== Neurospora crassa NCU05513 – RCC1-like domain-containing protein ==

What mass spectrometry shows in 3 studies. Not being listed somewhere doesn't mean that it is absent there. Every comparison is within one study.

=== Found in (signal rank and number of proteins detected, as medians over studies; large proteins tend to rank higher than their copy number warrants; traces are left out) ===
conidia | no. 890 of 3600 (1 study)
cultured cells | no. 1000 of 3200 (2 studies, 950 to 1100)
mycelium | no. 1100 of 3600 (1 study)